HSP90B – Heat shock protein 90B in Chlamydomonas reinhardtii

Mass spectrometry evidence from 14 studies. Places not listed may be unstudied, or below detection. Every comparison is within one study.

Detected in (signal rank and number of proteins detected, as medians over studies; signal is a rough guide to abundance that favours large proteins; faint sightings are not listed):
cultured cells | #380 of 1900 (10 studies, middle half 230 to 480)

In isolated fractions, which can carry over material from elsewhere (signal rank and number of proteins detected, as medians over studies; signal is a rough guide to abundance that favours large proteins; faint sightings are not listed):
cultured cells, membranes | #83 of 1800 (1 study)
cultured cells, thylakoid membranes | #350 of 1300 (1 study)
cultured cells, extracellular vesicles | #430 of 1400 (1 study)
cultured cells, thylakoids | #550 of 2200 (1 study)

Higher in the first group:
Chlamydomonas reinhardtii cells grown photoautotrophically in TP medium (strains CC-124, CC-125 and CC-4375 IFT46::YFP); high light for 24 h vs normal light: 1.7-fold (n=12)